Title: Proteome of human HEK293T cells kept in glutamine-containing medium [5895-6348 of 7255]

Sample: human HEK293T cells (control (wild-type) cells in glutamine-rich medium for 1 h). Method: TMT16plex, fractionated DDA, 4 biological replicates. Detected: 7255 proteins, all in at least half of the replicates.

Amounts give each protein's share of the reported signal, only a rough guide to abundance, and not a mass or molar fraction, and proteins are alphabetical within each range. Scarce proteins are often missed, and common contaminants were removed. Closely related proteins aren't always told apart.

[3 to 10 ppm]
Lysophosphatidylserine lipase ABHD12 (ABHD12); Protein Abitram (ABITRAM); Actin maturation protease (ACTMAP); Acylphosphatase-2 (ACYP2); Adhesion G protein-coupled receptor L2 (ADGRL2); Activity-dependent neuroprotector homeobox protein 2 (ADNP2); Protein argonaute-3 (AGO3); 1-acyl-sn-glycerol-3-phosphate acyltransferase beta (AGPAT2); Ferroptosis suppressor protein 1 (AIFM2); AFG2-interacting ribosome maturation factor (AIRIM); Akirin-2 (AKIRIN2).
GDP-Man:Man(3)GlcNAc(2)-PP-Dol alpha-1,2-mannosyltransferase (ALG11); UDP-N-acetylglucosamine transferase subunit ALG14 (ALG14); Alsin (ALS2); Protein angel homolog 2 (ANGEL2); Ankyrin repeat domain-containing protein 49 (ANKRD49); AP-1 complex subunit sigma-1A (AP1S1); AP-1 complex subunit sigma-2 (AP1S2); AP-3 complex subunit mu-2 (AP3M2); AP-5 complex subunit mu-1 (AP5M1); Amyloid protein-binding protein 2 (APPBP2); Brefeldin A-inhibited guanine nucleotide-exchange protein 3 (ARFGEF3).
Rho guanine nucleotide exchange factor 11 (ARHGEF11); Rho guanine nucleotide exchange factor 6 (ARHGEF6); ADP-ribosylation factor-like protein 6 (ARL6); Splicing regulator ARVCF (ARVCF); Single-strand DNA endonuclease ASTE1 (ASTE1); Arginyl-tRNA--protein transferase 1 (ATE1); Atlastin-1 (ATL1); Sodium/potassium-transporting ATPase subunit alpha-3 (ATP1A3); Ataxin-7 (ATXN7); Axin-1 (AXIN1); BAH and coiled-coil domain-containing protein 1 (BAHCC1).
Bcl-2 homologous antagonist/killer (BAK1); BBSome complex member BBS4 (BBS4); Basal cell adhesion molecule (BCAM); BCL11 transcription factor A (BCL11A); Bcl-2-like protein 2 (BCL2L2); B-cell CLL/lymphoma 7 protein family member C (BCL7C); Bridge-like lipid transfer protein family member 2 (BLTP2); BLOC-1-related complex subunit 7 (BORCS7); Bromodomain and WD repeat-containing protein 3 (BRWD3); Butyrophilin subfamily 2 member A1 (BTN2A1); Leydig cell tumor 10 kDa protein homolog (C19orf53).
Bombesin receptor-activated protein C6orf89 (C6orf89); Uncharacterized protein C9orf40 (C9orf40); Caspase activity and apoptosis inhibitor 1 (CAAP1); Calcineurin-binding protein cabin-1 (CABIN1); CaM kinase-like vesicle-associated protein (CAMKV); Caspase-8 (CASP8); Caspase-9 (CASP9); Coiled-coil domain-containing protein 102A (CCDC102A); Coiled-coil domain-containing protein 28A (CCDC28A); Coiled-coil domain-containing protein 90B, mitochondrial (CCDC90B); Coiled-coil domain-containing protein 91 (CCDC91).
Coiled-coil alpha-helical rod protein 1 (CCHCR1); CCN family member 2 (CCN2); CD99 antigen (CD99); Cadherin-1 (CDH1); Cyclin-dependent kinase 16 (CDK16); CDKN2AIP N-terminal-like protein (CDKN2AIPNL); Cerebellar degeneration-related protein 2-like (CDR2L); Centrosomal protein of 104 kDa (CEP104); Centrosomal protein of 120 kDa (CEP120); Centrosomal protein of 57 kDa (CEP57); Centrosomal protein of 83 kDa (CEP83).
Centrosomal protein of 95 kDa (CEP95); Ceramide synthase 5 (CERS5); Coiled-coil-helix-coiled-coil-helix domain-containing protein 7 (CHCHD7); Chromodomain-helicase-DNA-binding protein 2 (CHD2); Chromodomain-helicase-DNA-binding protein 9 (CHD9); Cyclin-dependent kinase 2-interacting protein (CINP); Cx9C motif-containing protein 4 (CMC4); C-Maf-inducing protein (CMIP); Cap-specific mRNA (nucleoside-2'-O-)-methyltransferase 2 (CMTR2); Metal transporter CNNM2 (CNNM2); CCR4-NOT transcription complex subunit 6-like (CNOT6L).
CB1 cannabinoid receptor-interacting protein 1 (CNRIP1); Cordon-bleu protein-like 1 (COBLL1); Collagen alpha-1(III) chain (COL3A1); COMM domain-containing protein 6 (COMMD6); Cytoplasmic polyadenylation element-binding protein 2 (CPEB2); EF-hand calcium-binding domain-containing protein 4B (CRACR2A); Cyclic AMP-responsive element-binding protein 5 (CREB5); Casein kinase I isoform gamma-1 (CSNK1G1); Cell cycle regulator of non-homologous end joining (CYREN); DDB1- and CUL4-associated factor 5 (DCAF5); Doublecortin domain-containing protein 2 (DCDC2).
Sphingolipid delta(4)-desaturase DES1 (DEGS1); DEP domain-containing protein 7 (DEPDC7); Decreased expression in renal and prostate cancer protein (DERPC); Diacylglycerol kinase eta (DGKH); Diacylglycerol kinase zeta (DGKZ); D-glutamate cyclase, mitochondrial (DGLUCY); Dehydrogenase/reductase SDR family member 1 (DHRS1); Dixin (DIXDC1); Dedicator of cytokinesis protein 4 (DOCK4); Dedicator of cytokinesis protein 5 (DOCK5); Zinc finger protein neuro-d4 (DPF1).
Zinc finger protein DPF3 (DPF3); Dihydropyrimidine dehydrogenase [NADP(+)] (DPYD); Transcription factor E2F6 (E2F6); ER degradation-enhancing alpha-mannosidase-like protein 3 (EDEM3); Eukaryotic translation initiation factor 2-alpha kinase 3 (EIF2AK3); ETS-related transcription factor Elf-2 (ELF2); Very long chain fatty acid elongase 5 (ELOVL5); ER membrane protein complex subunit 9 (EMC9); BRCA2-interacting transcriptional repressor EMSY (EMSY); Endonuclease G, mitochondrial (ENDOG); Endoplasmic reticulum aminopeptidase 2 (ERAP2).
Receptor tyrosine-protein kinase erbB-2 (ERBB2); DNA excision repair protein ERCC-6 (ERCC6); ETS domain-containing transcription factor ERF (ERF); Glutamate-rich protein 1 (ERICH1); Endogenous retrovirus group K3 member 1 (ERVK3-1); ETS translocation variant 3 (ETV3); Exostosin-1 (EXT1); Fanconi anemia core complex-associated protein 100 (FAAP100); Protein NOXP20 (FAM114A1); Protein FAM184A (FAM184A); Protein FAM204A (FAM204A).
E3 ubiquitin-protein ligase FANCL (FANCL); Filamin-binding LIM protein 1 (FBLIM1); Fibrosin-1-like protein (FBRSL1); F-box/LRR-repeat protein 3 (FBXL3); F-box/WD repeat-containing protein 8 (FBXW8); F-BAR domain only protein 2 (FCHO2); F-BAR and double SH3 domains protein 2 (FCHSD2); Ferredoxin-2, mitochondrial (FDX2); Tyrosine-protein kinase Fer (FER); Flt3-interacting zinc finger protein 1 (FIZ1); Peptidyl-prolyl cis-trans isomerase FKBP1B (FKBP1B).
Folliculin-interacting protein 1 (FNIP1); Protein farnesyltransferase subunit beta (FNTB); Forkhead box protein G1 (FOXG1); Forkhead box protein P1 (FOXP1); FAD-dependent oxidoreductase domain-containing protein 2 (FOXRED2); FERM domain-containing protein 8 (FRMD8); Ferric-chelate reductase 1 (FRRS1); Alpha-(1,6)-fucosyltransferase (FUT8); Tyrosine-protein kinase Fyn (FYN); Glucose-6-phosphatase 3 (G6PC3); Galactose-1-phosphate uridylyltransferase (GALT).
Transcription factor GATA-6 (GATA6); D-glucuronyl C5-epimerase (GLCE); Transcriptional activator GLI3 (GLI3); Glutaredoxin-1 (GLRX); Guanine nucleotide-binding protein G(o) subunit alpha (GNAO1); G patch domain-containing protein 1 (GPATCH1); Progranulin (GRN); General transcription factor IIH subunit 5 (GTF2H5); Guanylate cyclase soluble subunit beta-1 (GUCY1B1); GDNF-inducible zinc finger protein 1 (GZF1); E3 ubiquitin-protein ligase HACE1 (HACE1).
Histone deacetylase 5 (HDAC5); MTRF1L release factor glutamine methyltransferase (HEMK1); Protein HEXIM2 (HEXIM2); Heterogeneous nuclear ribonucleoprotein A1-like 3 (HNRNPA1L3); BLOC-2 complex member HPS5 (HPS5); 3-keto-steroid reductase/17-beta-hydroxysteroid dehydrogenase 7 (HSD17B7); Checkpoint protein HUS1 (HUS1); Putative hydroxypyruvate isomerase (HYI); Intraflagellar transport protein 25 homolog (IFT25); Intraflagellar transport protein 43 homolog (IFT43); Intraflagellar transport protein 46 homolog (IFT46).
Intraflagellar transport protein 56 (IFT56); Insulin-like growth factor-binding protein 2 (IGFBP2); Immunoglobulin superfamily member 8 (IGSF8); Interleukin-17 receptor A (IL17RA); Interleukin-6 receptor subunit beta (IL6ST); Protein ILRUN (ILRUN); Inhibitor of growth protein 2 (ING2); Integrator complex subunit 8 (INTS8); Insulin receptor substrate 2 (IRS2); Insulin gene enhancer protein ISL-2 (ISL2); Integral membrane protein 2C (ITM2C).
Protein jagunal homolog 1 (JAGN1); Janus kinase and microtubule-interacting protein 1 (JAKMIP1); Junction-mediating and -regulatory protein (JMY); Transcription factor JunD (JUND); KN motif and ankyrin repeat domain-containing protein 1 (KANK1); Kelch repeat and BTB domain-containing protein 8 (KBTBD8); BTB/POZ domain-containing adapter for CUL3-mediated RhoA degradation protein 3 (KCTD10); Lysine-specific demethylase 5B (KDM5B); 3-ketodihydrosphingosine reductase (KDSR); Ketohexokinase (KHK); UPF0606 protein KIAA1549 (KIAA1549).
Kinesin-like protein KIF13A (KIF13A); Kelch-like protein 18 (KLHL18); Kelch-like protein 36 (KLHL36); Kelch-like protein 7 (KLHL7); Histone-lysine N-methyltransferase 2B (KMT2B); Kinase suppressor of Ras 1 (KSR1); Ragulator complex protein LAMTOR2 (LAMTOR2); Ragulator complex protein LAMTOR5 (LAMTOR5); LIM and calponin homology domains-containing protein 1 (LIMCH1); LIM domain kinase 2 (LIMK2); Protein lin-54 homolog (LIN54).
LIX1-like protein (LIX1L); LIM domain transcription factor LMO4 (LMO4); Leucine-rich repeat and calponin homology domain-containing protein 1 (LRCH1); Leucine-rich repeat protein 1 (LRR1); Leucine-rich repeat-containing protein 42 (LRRC42); Volume-regulated anion channel subunit LRRC8A (LRRC8A); Protein LTO1 homolog (LTO1); LYR motif-containing protein 1 (LYRM1); Leucine-zipper-like transcriptional regulator 1 (LZTR1); MAD2L1-binding protein (MAD2L1BP); Mastermind-like protein 1 (MAML1).
Mitogen-activated protein kinase kinase kinase 2 (MAP3K2); N6-Methyl-AMP deaminase (MAPDA); E3 ubiquitin-protein ligase MARCHF6 (MARCHF6); MAP3K12-binding inhibitory protein 1 (MBIP); Membrane-bound glycerophospholipid O-acyltransferase 2 (MBOAT2); Multiple coagulation factor deficiency protein 2 (MCFD2); Malignant T-cell-amplified sequence 2 (MCTS2); Mediator of RNA polymerase II transcription subunit 19 (MED19); 12S rRNA N(4)-cytidine methyltransferase METTL15 (METTL15); Ribosome assembly protein METTL17, mitochondrial (METTL17); Protein N-lysine methyltransferase METTL21A (METTL21A).
Major facilitator superfamily domain-containing protein 10 (MFSD10); Alpha-1,6-mannosylglycoprotein 6-beta-N-acetylglucosaminyltransferase A (MGAT5); Mirror-image polydactyly gene 1 protein (MIPOL1); Protein AF1q (MLLT11); Protein AF-9 (MLLT3); Malonyl-CoA decarboxylase, mitochondrial (MLYCD); Cobalamin trafficking protein CblD (MMADHC); MOB kinase activator 3A (MOB3A); MORC family CW-type zinc finger protein 4 (MORC4); Large ribosomal subunit protein uL23m (MRPL23); Small ribosomal subunit protein mS33 (MRPS33).
E3 ubiquitin-protein ligase MSL2 (MSL2); Methionine-R-sulfoxide reductase B2, mitochondrial (MSRB2); NADH-ubiquinone oxidoreductase chain 5 (MT-ND5); Mitochondrial amidoxime reducing component 2 (MTARC2); Mitochondrial ribosome-associated GTPase 2 (MTG2); Peptide chain release factor 1, mitochondrial (MTRF1); Protein MTSS 2 (MTSS2); Myeloid-associated differentiation marker (MYADM); Myb-related protein B (MYBL2); Unconventional myosin-XIX (MYO19); Unconventional myosin-IXa (MYO9A).
SOSS complex subunit B1 (NABP2); NAD kinase (NADK); Alpha-N-acetylgalactosaminidase (NAGA); Arylamine N-acetyltransferase 1 (NAT1); Probable N-acetyltransferase 14 (NAT14); Nuclear receptor coactivator 2 (NCOA2); Nuclear receptor coactivator 3 (NCOA3); Nuclear receptor coactivator 7 (NCOA7); Natural cytotoxicity triggering receptor 3 ligand 1 (NCR3LG1); Complex I intermediate-associated protein 30, mitochondrial (NDUFAF1); E3 ubiquitin-protein ligase NEDD4 (NEDD4).
Serine/threonine-protein kinase Nek4 (NEK4); Serine/threonine-protein kinase Nek6 (NEK6); Nuclear factor of activated T-cells, cytoplasmic 1 (NFATC1); Nuclear factor of activated T-cells, cytoplasmic 4 (NFATC4); NF-kappa-B inhibitor alpha (NFKBIA); NF-kappa-B inhibitor beta (NFKBIB); Ninein (NIN); Carboxyl-terminal PDZ ligand of neuronal nitric oxide synthase protein (NOS1AP); Neurogenic locus notch homolog protein 3 (NOTCH3); Nuclear receptor subfamily 2 group C member 2 (NR2C2); Nuclear receptor subfamily 2 group F member 6 (NR2F6).
Neurogranin (NRGN); Protein Mis18-beta (OIP5); Protein OSCP1 (OSCP1); PPP2R1A-PPP2R2A-interacting phosphatase regulator 1 (PABIR1); PABIR family member 2 (PABIR2); Proton-activated chloride channel (PACC1); Platelet-activating factor acetylhydrolase 2, cytoplasmic (PAFAH2); Paralemmin-1 (PALM); PAN2-PAN3 deadenylation complex subunit PAN3 (PAN3); Pantothenate kinase 3 (PANK3); Protein mono-ADP-ribosyltransferase PARP4 (PARP4).
Phenazine biosynthesis-like domain-containing protein (PBLD); Prenylcysteine oxidase 1-like (PCYOX1L); Dual specificity calcium/calmodulin-dependent 3',5'-cyclic nucleotide phosphodiesterase 1B (PDE1B); [Pyruvate dehydrogenase (acetyl-transferring)] kinase isozyme 2, mitochondrial (PDK2); [Pyruvate dehydrogenase [acetyl-transferring]]-phosphatase 1, mitochondrial (PDP1); CDP-diacylglycerol--glycerol-3-phosphate 3-phosphatidyltransferase, mitochondrial (PGS1); Pleckstrin homology-like domain family B member 3 (PHLDB3); PHD and RING finger domain-containing protein 1 (PHRF1); Phosphatidylinositol N-acetylglucosaminyltransferase subunit A (PIGA); Phosphatidylinositol 3-kinase regulatory subunit gamma (PIK3R3); Group XIIA secretory phospholipase A2 (PLA2G12A).
1-phosphatidylinositol 4,5-bisphosphate phosphodiesterase delta-3 (PLCD3); Paraneoplastic antigen Ma1 (PNMA1); Patatin-like phospholipase domain-containing protein 2 (PNPLA2); Calcium-independent phospholipase A2-gamma (PNPLA8); Centrosomal protein POC5 (POC5); DNA polymerase kappa (POLK); DNA polymerase lambda (POLL); DNA-directed RNA polymerases I, II, and III subunit RPABC4 (POLR2K); DNA-directed RNA polymerase II subunit GRINL1A (POLR2M); Protection of telomeres protein 1 (POT1); Protein phosphatase 1H (PPM1H).
Protein phosphatase 1 regulatory subunit 3D (PPP1R3D); Neurabin-1 (PPP1R9A); Serine/threonine-protein phosphatase 2A regulatory subunit B'' subunit beta (PPP2R3B); Serine/threonine-protein phosphatase 2B catalytic subunit gamma isoform (PPP3CC); Serine/threonine-protein phosphatase 4 regulatory subunit 4 (PPP4R4); Proline-rich protein 11 (PRR11); Proline/serine-rich coiled-coil protein 1 (PSRC1); Phosphatidylinositol 3,4,5-trisphosphate 3-phosphatase and dual-specificity protein phosphatase PTEN (PTEN); Tyrosine-protein phosphatase non-receptor type 12 (PTPN12); tRNA pseudouridine synthase-like 1 (PUSL1); Pyridine nucleotide-disulfide oxidoreductase domain-containing protein 1 (PYROXD1).
Coiled-coil domain-containing protein R3HCC1L (R3HCC1L); Ras-related protein Rab-38 (RAB38); Ras-related protein Rab-9B (RAB9B); Ran guanine nucleotide release factor (RANGRF); Ras association domain-containing protein 1 (RASSF1); Ribokinase (RBKS); RNA-binding protein 47 (RBM47); RNA-binding motif, single-stranded-interacting protein 2 (RBMS2); RCC1 domain-containing protein 1 (RCCD1); RELT-like protein 1 (RELL1); Reticulophagy regulator 2 (RETREG2).
E3 ubiquitin-protein ligase RLIM (RLIM); E3 ubiquitin-protein ligase RNF13 (RNF13); RING finger protein 141 (RNF141); RING finger protein 145 (RNF145); E3 ubiquitin-protein ligase RNF5 (RNF5); Reactive oxygen species modulator 1 (ROMO1); Protein Smaug homolog 2 (SAMD4B); Suppressor APC domain-containing protein 2 (SAPCD2); Stearoyl-CoA desaturase 5 (SCD5); Protein sidekick-2 (SDK2); Signal peptidase complex catalytic subunit SEC11C (SEC11C).
Semaphorin-4C (SEMA4C); Sentrin-specific protease 5 (SENP5); Secretion-regulating guanine nucleotide exchange factor (SERGEF); Serine/threonine-protein kinase Sgk3 (SGK3); N-sulphoglucosamine sulphohydrolase (SGSH); Endophilin-A1 (SH3GL2); Sharpin (SHARPIN); SH3KBP1-binding protein 1 (SHKBP1); Sigma non-opioid intracellular receptor 1 (SIGMAR1); Serine/threonine-protein kinase SIK2 (SIK2); Nucleotide exchange factor SIL1 (SIL1).
SIN3-HDAC complex-associated factor (SINHCAF); Signal-induced proliferation-associated 1-like protein 1 (SIPA1L1); NAD-dependent protein deacylase sirtuin-5, mitochondrial (SIRT5); Solute carrier family 12 member 4 (SLC12A4); Mitochondrial 2-oxodicarboxylate carrier (SLC25A21); Mitochondrial basic amino acids transporter (SLC25A29); Kidney mitochondrial carrier protein 1 (SLC25A30); Zinc transporter 7 (SLC30A7); Solute carrier family 35 member E1 (SLC35E1); Solute carrier family 35 member F2 (SLC35F2); Sugar phosphate exchanger 3 (SLC37A3).
Zinc transporter ZIP11 (SLC39A11); Solute carrier family 49 member 4 (SLC49A4); Sodium/hydrogen exchanger 6 (SLC9A6); Mothers against decapentaplegic homolog 3 (SMAD3); Essential MCU regulator, mitochondrial (SMDT1); Small integral membrane protein 20 (SMIM20); Small integral membrane protein 7 (SMIM7); snRNA-activating protein complex subunit 3 (SNAPC3); Sorting nexin-11 (SNX11); Sorting nexin-29 (SNX29); Kunitz-type protease inhibitor 2 (SPINT2).
Protein spinster homolog 1 (SPNS1); Signal transducer and activator of transcription 6 (STAT6); Serine/threonine-protein kinase 32C (STK32C); Syntaxin-binding protein 5 (STXBP5); Transcription initiation protein SPT3 homolog (SUPT3H); Synaptojanin-1 (SYNJ1); Transforming acidic coiled-coil-containing protein 2 (TACC2); Transcription initiation factor TFIID subunit 3 (TAF3); Transcription initiation factor TFIID subunit 8 (TAF8); 3'-5' RNA nuclease TATDN2 (TATDN2); Tax1-binding protein 1 (TAX1BP1).
TBC1 domain family member 8B (TBC1D8B); TATA box-binding protein-like 1 (TBPL1); Tectonic-3 (TCTN3); Tectonin beta-propeller repeat-containing protein 2 (TECPR2); Poly(A) RNA polymerase GLD2 (TENT2); Protein THEMIS2 (THEMIS2); Threonine synthase-like 1 (THNSL1); Mitochondrial import inner membrane translocase subunit Tim10 (TIMM10); Mitochondrial import inner membrane translocase subunit Tim17-A (TIMM17A); Tight junction-associated protein 1 (TJAP1); TLC domain-containing protein 4 (TLCD4).
Delta(14)-sterol reductase TM7SF2 (TM7SF2); Transmembrane protein 120B (TMEM120B); Transmembrane protein 131 (TMEM131); Transmembrane protein 164 (TMEM164); Transmembrane protein 184C (TMEM184C); Transmembrane protein 205 (TMEM205); Transmembrane protein 41B (TMEM41B); Transmembrane protein 59 (TMEM59); Mechanosensitive cation channel TMEM63B (TMEM63B); DGAT1/2-independent enzyme synthesizing storage lipids (TMEM68); TNFAIP3-interacting protein 2 (TNIP2).
Mitochondrial import receptor subunit TOM40B (TOMM40L); E3 ubiquitin-protein ligase Topors (TOPORS); Tubulin polyglutamylase complex subunit 2 (TPGS2); Tumor protein p63-regulated gene 1-like protein (TPRG1L); Tumor necrosis factor receptor type 1-associated DEATH domain protein (TRADD); Tripartite motif-containing protein 3 (TRIM3); E3 ubiquitin-protein ligase TRIM37 (TRIM37); E3 ubiquitin-protein ligase TRIM71 (TRIM71); E3 ubiquitin-protein ligase TRIM9 (TRIM9); tRNA wybutosine-synthesizing protein 2 homolog (TRMT12); Tetraspanin-14 (TSPAN14).
Tetraspanin-9 (TSPAN9); Translocator protein (TSPO); Tetratricopeptide repeat protein 9A (TTC9); Alpha-tocopherol transfer protein-like (TTPAL); Tubulin beta-1 chain (TUBB1); Tubulin delta chain (TUBD1); NEDD8-conjugating enzyme UBE2F (UBE2F); Ubiquitin-conjugating enzyme E2 W (UBE2W); Ubinuclein-1 (UBN1); E3 ubiquitin-protein ligase UBR3 (UBR3); Ceramide glucosyltransferase (UGCG).
2-hydroxyacylsphingosine 1-beta-galactosyltransferase (UGT8); E3 ubiquitin-protein ligase UHRF2 (UHRF2); Protein unc-93 homolog B1 (UNC93B1); Uracil phosphoribosyltransferase homolog (UPRT); Ubiquinol-cytochrome c reductase complex assembly factor 4 (UQCC4); Upstream stimulatory factor 1 (USF1); Ubiquitin carboxyl-terminal hydrolase 30 (USP30); Ubiquitin carboxyl-terminal hydrolase 40 (USP40); Vezatin (VEZT); Actin-binding protein WASF3 (WASF3); WD repeat-containing protein 13 (WDR13).
WAS/WASL-interacting protein family member 3 (WIPF3); Serine/threonine-protein kinase WNK2 (WNK2); Protein Wnt-5a (WNT5A); Protein WWC2 (WWC2); WW domain-containing transcription regulator protein 1 (WWTR1); DNA repair protein complementing XP-C cells (XPC); Protein YAE1 homolog (YAE1); Protein YIPF6 (YIPF6); Zinc finger and BTB domain-containing protein 14 (ZBTB14); Zinc finger CCCH domain-containing protein 10 (ZC3H10); Palmitoyltransferase ZDHHC13 (ZDHHC13).
Palmitoyltransferase ZDHHC3 (ZDHHC3); mRNA decay activator protein ZFP36L2 (ZFP36L2); Zinc finger protein 64 (ZFP64); Protrudin (ZFYVE27); Zinc finger protein ZIC 2 (ZIC2); Zinc finger MIZ domain-containing protein 2 (ZMIZ2); Zinc finger protein 212 (ZNF212); Zinc finger protein 277 (ZNF277); Zinc finger protein 397 (ZNF397); Zinc finger protein 462 (ZNF462); Zinc finger protein 608 (ZNF608).
Zinc finger protein 771 (ZNF771); Zinc finger protein 84 (ZNF84); NFX1-type zinc finger-containing protein 1 (ZNFX1).